# Macaca fascicularis COL12A1, Collagen type XII alpha 1 chain

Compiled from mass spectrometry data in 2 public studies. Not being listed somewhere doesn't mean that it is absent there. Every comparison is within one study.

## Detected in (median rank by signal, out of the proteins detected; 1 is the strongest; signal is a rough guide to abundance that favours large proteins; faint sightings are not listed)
- liver  rank 2500 of 4300 (1 study)
- spinal cord  rank 3000 of 5200 (1 study)
- cerebral cortex  rank 3300 of 5300 (1 study)